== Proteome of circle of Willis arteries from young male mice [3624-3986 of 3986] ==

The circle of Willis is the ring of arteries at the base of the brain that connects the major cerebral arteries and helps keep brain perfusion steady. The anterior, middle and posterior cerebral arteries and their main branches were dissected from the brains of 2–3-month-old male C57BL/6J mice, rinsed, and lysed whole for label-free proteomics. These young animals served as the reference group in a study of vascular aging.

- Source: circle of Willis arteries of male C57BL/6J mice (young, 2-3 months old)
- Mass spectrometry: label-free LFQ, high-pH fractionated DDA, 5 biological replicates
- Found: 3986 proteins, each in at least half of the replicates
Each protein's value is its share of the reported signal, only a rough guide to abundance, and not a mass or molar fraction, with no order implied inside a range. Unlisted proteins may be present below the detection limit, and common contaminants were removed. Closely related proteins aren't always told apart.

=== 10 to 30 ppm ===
gene,protein name
Arl6,ADP-ribosylation factor-like protein 6
Aspn,Asporin
Bin2,Bridging integrator 2
Borcs5,BLOC-1-related complex subunit 5
Camk4,Calcium/calmodulin-dependent protein kinase type IV
Cd14,Monocyte differentiation antigen CD14
Cfi,Complement factor I
Ciapin1,Anamorsin
Copz2,Coatomer subunit zeta-2
Cox7a2l,"Cytochrome c oxidase subunit 7A2-like, mitochondrial"
Crbn,Protein cereblon
Crot,Peroxisomal carnitine O-octanoyltransferase
Ctnnbl1,Beta-catenin-like protein 1
Dgkb,Diacylglycerol kinase beta
Dhx30,ATP-dependent RNA helicase DHX30
Dut,Deoxyuridine 5'-triphosphate nucleotidohydrolase
Endog,"Endonuclease G, mitochondrial"
Fbln1,Fibulin-1
Fmn2,Formin-2
H2-Aa,"H-2 class II histocompatibility antigen, A-U alpha chain"
Homer3,Homer protein homolog 3
Hsd17b7,3-keto-steroid reductase/17-beta-hydroxysteroid dehydrogenase 7
Insr,Insulin receptor
Irf2bpl,Probable E3 ubiquitin-protein ligase IRF2BPL
Kank3,KN motif and ankyrin repeat domain-containing protein 3
Klkb1,Plasma kallikrein
Lmf1,Lipase maturation factor 1
Mfsd1,Lysosomal dipeptide transporter MFSD1
Naa25,"N-alpha-acetyltransferase 25, NatB auxiliary subunit"
Nmi,N-myc-interactor
Oxa1l,Mitochondrial inner membrane protein OXA1L
Paf1,RNA polymerase II-associated factor 1 homolog
Pank4,4'-phosphopantetheine phosphatase
Paox,Peroxisomal N(1)-acetyl-spermine/spermidine oxidase
Phkb,Phosphorylase b kinase regulatory subunit beta
Ptpn12,Tyrosine-protein phosphatase non-receptor type 12
Ptprm,Receptor-type tyrosine-protein phosphatase mu
Ptpru,Receptor-type tyrosine-protein phosphatase U
Rbm10,RNA-binding protein 10
Rprd1b,Regulation of nuclear pre-mRNA domain-containing protein 1B
Rptor,Regulatory-associated protein of mTOR
Safb2,Scaffold attachment factor B2
Scarf2,Scavenger receptor class F member 2
Slc25a40,Mitochondrial glutathione transporter SLC25A40
Sltm,SAFB-like transcription modulator
Smchd1,Structural maintenance of chromosomes flexible hinge domain-containing protein 1
Tap2,Antigen peptide transporter 2
Thnsl2,Threonine synthase-like 2
Thoc6,THO complex subunit 6 homolog
Timm21,Mitochondrial import inner membrane translocase subunit Tim21
Tmem50b,Transmembrane protein 50B
Tnnt3,"Troponin T, fast skeletal muscle"
Tp53bp1,TP53-binding protein 1
Trappc1,Trafficking protein particle complex subunit 1
Tsc2,Tuberin
Usp19,Ubiquitin carboxyl-terminal hydrolase 19
Wwp2,NEDD4-like E3 ubiquitin-protein ligase WWP2
Zer1,Protein zer-1 homolog

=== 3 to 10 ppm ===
gene name,protein name
2310061I04Rik,RIKEN cDNA 2310061I04 gene
Abcf3,ATP-binding cassette sub-family F member 3
Ache,Acetylcholinesterase
Acot1,Acyl-coenzyme A thioesterase 1
Acot8,Acyl-coenzyme A thioesterase 8
Acox3,Peroxisomal acyl-coenzyme A oxidase 3
Adam17,Disintegrin and metalloproteinase domain-containing protein 17
Adam9,Disintegrin and metalloproteinase domain-containing protein 9
Adgrl2,Adhesion G protein-coupled receptor L2
Adgrl3,Adhesion G protein-coupled receptor L3
Adi1,Acireductone dioxygenase
Afm,Afamin
Agap2,"Arf-GAP with GTPase, ANK repeat and PH domain-containing protein 2"
Agfg2,Arf-GAP domain and FG repeat-containing protein 2
Ak5,Adenylate kinase isoenzyme 5
Alg11,"GDP-Man:Man(3)GlcNAc(2)-PP-Dol alpha-1,2-mannosyltransferase"
Alox12,Polyunsaturated fatty acid lipoxygenase ALOX12
Ambp,Protein AMBP
Amer2,APC membrane recruitment protein 2
Angel2,Protein angel homolog 2
Anks1a,Ankyrin repeat and SAM domain-containing protein 1A
Ano8,Anoctamin-8
Aqp1,Aquaporin-1
Arfgap2,ADP-ribosylation factor GTPase-activating protein 2
Arhgap18,Rho GTPase-activating protein 18
Arhgap21,Rho GTPase-activating protein 21
Arhgap31,Rho GTPase-activating protein 31
Armt1,Damage-control phosphatase ARMT1
Asns,Asparagine synthetase [glutamine-hydrolyzing]
Atp13a3,Polyamine-transporting ATPase 13A3
Bicd2,Protein bicaudal D homolog 2
Bod1l,Biorientation of chromosomes in cell division protein 1-like 1
Brsk1,Serine/threonine-protein kinase BRSK1
C7,Complement component C7
C8g,Complement component C8 gamma chain
Cab39l,Calcium-binding protein 39-like
Cacna1e,Voltage-dependent R-type calcium channel subunit alpha-1E
Calcrl,Calcitonin gene-related peptide type 1 receptor
Camsap2,Calmodulin-regulated spectrin-associated protein 2
Camsap3,Calmodulin-regulated spectrin-associated protein 3
Carm1,Histone-arginine methyltransferase CARM1
Casp8,Caspase-8
Cbl,E3 ubiquitin-protein ligase CBL
Cc2d1a,Coiled-coil and C2 domain-containing protein 1A
Cdc16,Cell division cycle protein 16 homolog
Cdh11,Cadherin-11
Cemip2,Cell surface hyaluronidase
Cep170b,Centrosomal protein of 170 kDa protein B
Cfb,Complement factor B
Clmn,Calmin
Cnot10,CCR4-NOT transcription complex subunit 10
Cnpy3,Protein canopy homolog 3
Cntn2,Contactin-2
Cog2,Conserved oligomeric Golgi complex subunit 2
Colgalt1,Procollagen galactosyltransferase 1
Commd3,COMM domain-containing protein 3
Cops7b,COP9 signalosome complex subunit 7b
Coq8b,"Atypical kinase COQ8B, mitochondrial"
Cpa3,Mast cell carboxypeptidase A
Cpn2,Carboxypeptidase N subunit 2
Cpne7,Copine-7
Crtap,Cartilage-associated protein
Ctdp1,RNA polymerase II subunit A C-terminal domain phosphatase
Ctif,CBP80/20-dependent translation initiation factor
Ctsf,Cathepsin F
Cttnbp2,Cortactin-binding protein 2
Cyb5d2,Neuferricin
Cygb,Cytoglobin
Cyp1b1,Cytochrome P450 1B1
Dgkg,Diacylglycerol kinase gamma
Dhcr7,7-dehydrocholesterol reductase
Dlg3,Disks large homolog 3
Dlgap2,Disks large-associated protein 2
Dmap1,DNA methyltransferase 1-associated protein 1
Dmxl1,DmX-like protein 1
Dnajb12,DnaJ homolog subfamily B member 12
Dock1,Dedicator of cytokinesis protein 1
Dock4,Dedicator of cytokinesis protein 4
Dpep1,Dipeptidase 1
Eefsec,Selenocysteine-specific elongation factor
Elac2,Zinc phosphodiesterase ELAC protein 2
Eloa,Elongin-A
Elp3,Elongator complex protein 3
Elp4,Elongator complex protein 4
Epm2aip1,EPM2A-interacting protein 1
Eva1c,Protein eva-1 homolog C
Exoc5,Exocyst complex component 5
Exoc6,Exocyst complex component 6
Exoc6b,Exocyst complex component 6B
Fam169a,Soluble lamin-associated protein of 75 kDa
Fam241a,Uncharacterized protein FAM241A
Fen1,Flap endonuclease 1
Fhod1,FH1/FH2 domain-containing protein 1
Fkbp7,Peptidyl-prolyl cis-trans isomerase FKBP7
Fndc3a,Fibronectin type-III domain-containing protein 3A
Folh1,Glutamate carboxypeptidase 2
Foxc2,Forkhead box protein C2
Frmd8,FERM domain-containing protein 8
Frrs1l,DOMON domain-containing protein FRRS1L
Fry,Protein furry homolog
Fto,Alpha-ketoglutarate-dependent dioxygenase FTO
Gabbr2,Gamma-aminobutyric acid type B receptor subunit 2
Gadd45gip1,Large ribosomal subunit protein mL64
Galk2,N-acetylgalactosamine kinase
Galnt1,Polypeptide N-acetylgalactosaminyltransferase 1
Gas7,Growth arrest-specific protein 7
Gba1,Lysosomal acid glucosylceramidase
Gbp7,Guanylate-binding protein 7
Gcc2,GRIP and coiled-coil domain-containing protein 2
Gdpd1,Lysophospholipase D GDPD1
Get1,Guided entry of tail-anchored proteins factor 1
Gga3,ADP-ribosylation factor-binding protein GGA3
Gimap4,GTPase IMAP family member 4
Glt8d1,Glycosyltransferase 8 domain-containing protein 1
Golph3l,Golgi phosphoprotein 3-like
Gopc,Golgi-associated PDZ and coiled-coil motif-containing protein
Gpcpd1,Glycerophosphocholine phosphodiesterase GPCPD1
Gsdmd,Gasdermin-D
Gtf3c3,"General transcription factor IIIC, polypeptide 3"
Gtf3c4,General transcription factor 3C polypeptide 4
Hccs,Holocytochrome c-type synthase
Hcn2,Potassium/sodium hyperpolarization-activated cyclic nucleotide-gated channel 2
Hdhd5,Haloacid dehalogenase-like hydrolase domain-containing 5
Hemk2,Methyltransferase HEMK2
Hscb,Iron-sulfur cluster co-chaperone protein HscB
Hspa14,Heat shock 70 kDa protein 14
Hspbp1,Hsp70-binding protein 1
Igfbp5,Insulin-like growth factor-binding protein 5
Inhca,Inhibitor of carbonic anhydrase
Ints1,Integrator complex subunit 1
Ints3,Integrator complex subunit 3
Irgq,Immunity-related GTPase family Q protein
Itih4,"Inter alpha-trypsin inhibitor, heavy chain 4"
Iws1,Protein IWS1 homolog
Jph2,Junctophilin-2
Jpt1,Jupiter microtubule associated homolog 1
Kcna2,Potassium voltage-gated channel subfamily A member 2
Kcnma1,Calcium-activated potassium channel subunit alpha-1
Kif3b,Kinesin-like protein KIF3B
Kpna1,Importin subunit alpha-5
Larp4b,La-related protein 4B
Las1l,Ribosomal biogenesis protein LAS1L
Lclat1,Lysocardiolipin acyltransferase 1
Ldhd,"Probable D-lactate dehydrogenase, mitochondrial"
Letmd1,LETM1 domain-containing protein 1
Lmo7,LIM domain only 7
Lsr,Lipolysis-stimulated lipoprotein receptor
Lyar,Cell growth-regulating nucleolar protein
Maea,E3 ubiquitin-protein transferase MAEA
Maged2,Melanoma-associated antigen D1
Magi1,"Membrane-associated guanylate kinase, WW and PDZ domain-containing protein 1"
Man2b1,Lysosomal alpha-mannosidase
Mboat2,Membrane-bound glycerophospholipid O-acyltransferase 2
Micu2,"Calcium uptake protein 2, mitochondrial"
Mios,GATOR2 complex protein MIOS
Mndal,Myeloid cell nuclear differentiation antigen-like protein
Morf4l1,Mortality factor 4-like protein 1
Mrpl40,Large ribosomal subunit protein mL40
Mrps5,Small ribosomal subunit protein uS5m
Mtmr9,Myotubularin-related protein 9
Mtx3,Metaxin
Mxra8,Matrix remodeling-associated protein 8
Ncbp2,Nuclear cap-binding protein subunit 2
Ncoa7,Nuclear receptor coactivator 7
Ndufaf4,NADH dehydrogenase [ubiquinone] 1 alpha subcomplex assembly factor 4
Nectin2,Nectin-2
Nipbl,Nipped-B-like protein
Nova2,RNA-binding protein Nova-2
Nr2f2/Nr2f1,COUP transcription factor 2
Nr3c1,Glucocorticoid receptor
Nrxn2,Neurexin-2
Nudcd1,NudC domain-containing protein 1
Nudcd3,NudC domain-containing protein 3
Nudt4,Diphosphoinositol polyphosphate phosphohydrolase 2
Nudt8,Mitochondrial coenzyme A diphosphatase NUDT8
Nup153,Nuclear pore complex protein Nup153
Nvl,Nuclear valosin-containing protein-like
Oard1,ADP-ribose glycohydrolase OARD1
Ophn1,Oligophrenin-1
Osbpl6,Oxysterol-binding protein-related protein 6
Oscp1,Protein OSCP1
P33monox,Putative monooxygenase p33MONOX
Pacs2,Phosphofurin acidic cluster sorting protein 2
Pcyt1a,Choline-phosphate cytidylyltransferase A
Pdcl,Phosducin-like protein
Pdf,"Peptide deformylase, mitochondrial"
Penk,Proenkephalin-A
Phactr4,Phosphatase and actin regulator 4
Pip4p1,"Type 1 phosphatidylinositol 4,5-bisphosphate 4-phosphatase"
Pip4p2,"Type 2 phosphatidylinositol 4,5-bisphosphate 4-phosphatase"
Plat,Tissue-type plasminogen activator
Plekha6,Pleckstrin homology domain-containing family A member 6
Plxdc2,Plexin domain-containing protein 2
Pnma8b,PNMA family member 8B
Poldip3,Polymerase delta-interacting protein 3
Pon1,Serum paraoxonase/arylesterase 1
Ppie,Peptidyl-prolyl cis-trans isomerase E
Ppig,Peptidyl-prolyl cis-trans isomerase G
Ppm1h,Protein phosphatase 1H
Ppp1r10,Serine/threonine-protein phosphatase 1 regulatory subunit 10
Ppp1r13b,Apoptosis-stimulating of p53 protein 1
Ppp1r8,Nuclear inhibitor of protein phosphatase 1
Ppp4r3a,Serine/threonine-protein phosphatase 4 regulatory subunit 3A
Ppp6r2,Serine/threonine-protein phosphatase 6 regulatory subunit 2
Prpf3,U4/U6 small nuclear ribonucleoprotein Prp3
Ptk2,Focal adhesion kinase 1
Ptk2b,Protein-tyrosine kinase 2-beta
Pycard,Apoptosis-associated speck-like protein containing a CARD
Qrsl1,"Glutamyl-tRNA(Gln) amidotransferase subunit A, mitochondrial"
Rab24,Ras-related protein Rab-24
Rabgef1,Rab5 GDP/GTP exchange factor
Ralbp1,RalA-binding protein 1
Rassf2,Ras association domain-containing protein 2
Rbbp6,E3 ubiquitin-protein ligase RBBP6
Rbfox2/Rbfox3,RNA binding protein fox-1 homolog 2
Rbm6,RNA binding motif protein 6
Rbsn,Rabenosyn-5
Rgs19,Regulator of G-protein signaling 19
Rims1,Regulating synaptic membrane exocytosis protein 1
Rmnd1,Required for meiotic nuclear division protein 1 homolog
Rnps1,RNA-binding protein with serine-rich domain 1
RtcA,RNA 3'-terminal phosphate cyclase
Ryr2,Ryanodine receptor 2
Samd9l,Sterile alpha motif domain-containing protein 9-like
Scaf4,SR-related and CTD-associated factor 4
Sec11c,Signal peptidase complex catalytic subunit SEC11C
Sf3b6,Splicing factor 3B subunit 6
Sgpp1,Sphingosine-1-phosphate phosphatase 1
Sh3kbp1,SH3 domain-containing kinase-binding protein 1
Sipa1l1,Signal-induced proliferation-associated 1-like protein 1
Skic3,Superkiller complex protein 3
Slc43a2,Large neutral amino acids transporter small subunit 4
Snx33,Sorting nexin-33
Sod3,Extracellular superoxide dismutase [Cu-Zn]
Speg,Striated muscle-specific serine/threonine-protein kinase
Sphk2,Sphingosine kinase 2
Spred1,"Sprouty-related, EVH1 domain-containing protein 1"
Sptlc1,Serine palmitoyltransferase 1
Srek1,Splicing regulatory glutamine/lysine-rich protein 1
Stim2,Stromal interaction molecule 2
Ston1,Stonin-1
Stra6,Receptor for retinol uptake STRA6
Susd5,Sushi domain containing 5
Synrg,Synergin gamma
Tanc1,Protein TANC1
Tars3,"Threonine--tRNA ligase 2, cytoplasmic"
Tax1bp1,Tax1-binding protein 1 homolog
Tbc1d13,TBC1 domain family member 13
Tcirg1,V-type proton ATPase subunit a
Tdrd3,Tudor domain-containing protein 3
Terf2,Telomeric repeat-binding factor 2
Tfip11,Tuftelin-interacting protein 11
Timm29,Mitochondrial import inner membrane translocase subunit Tim29
Tkfc,Triokinase/FMN cyclase
Tlr3,Toll-like receptor 3
Tmeff2,Tomoregulin-2
Tmem214,Transmembrane protein 214
Tmlhe,"Trimethyllysine dioxygenase, mitochondrial"
Tmppe,Transmembrane protein with metallophosphoesterase domain
Tnpo3,Transportin-3
Tnrc6b,Trinucleotide repeat-containing gene 6B protein
Tor1b,Torsin-1B
Tram1,Translocating chain-associated membrane protein 1
Trim12c,Tripartite motif-containing 12C
Trim9,E3 ubiquitin-protein ligase TRIM9
Trip12,E3 ubiquitin-protein ligase TRIP12
Tspan6,Tetraspanin-6
Ttyh3,Protein tweety homolog 3
Txlna,Alpha-taxilin
Ube2l6,Ubiquitin/ISG15-conjugating enzyme E2 L6
Ube3c,Ubiquitin-protein ligase E3C
Ubl3,Ubiquitin-like protein 3
Ubp1,Upstream-binding protein 1
Ubr3,E3 ubiquitin-protein ligase UBR3
Ubxn7,UBX domain-containing protein 7
Ufsp2,Ufm1-specific protease 2
Ugt8,2-hydroxyacylsphingosine 1-beta-galactosyltransferase
Unc13a,Protein unc-13 homolog A
Upf2,Regulator of nonsense transcripts 2
Usp10,Ubiquitin carboxyl-terminal hydrolase 10
Vipas39,Spermatogenesis-defective protein 39 homolog
Vmp1,Vacuole membrane protein 1
Vnn1,Pantetheinase
Vps53,Vacuolar protein sorting-associated protein 53 homolog
Vrk1,Serine/threonine-protein kinase VRK1
Washc2,WASH complex subunit 2
Wdr18,WD repeat-containing protein 18
Wdr33,pre-mRNA 3' end processing protein WDR33
Wdr91,WD repeat-containing protein 91
Wtap,Pre-mRNA-splicing regulator WTAP
Wtip,Wilms tumor protein 1-interacting protein
Wwox,WW domain-containing oxidoreductase
Xpnpep3,Xaa-Pro aminopeptidase 3
Xpot,Exportin-T
Yars2,"Tyrosine--tRNA ligase, mitochondrial"
Zc3h4,Zinc finger CCCH domain-containing protein 4
Znfx1,NFX1-type zinc finger-containing protein 1

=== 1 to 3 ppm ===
gene,protein
Amfr,E3 ubiquitin-protein ligase AMFR
Kcnq2,Potassium voltage-gated channel subfamily KQT member 2
Kctd16,BTB/POZ domain-containing protein KCTD16
Krt8,"Keratin, type II cytoskeletal 8"
Pigo,"GPI ethanolamine phosphate transferase 3, catalytic subunit"
Rrp12,RRP12-like protein
Sarm1,NAD(+) hydrolase SARM1
Yy1,Transcriptional repressor protein YY1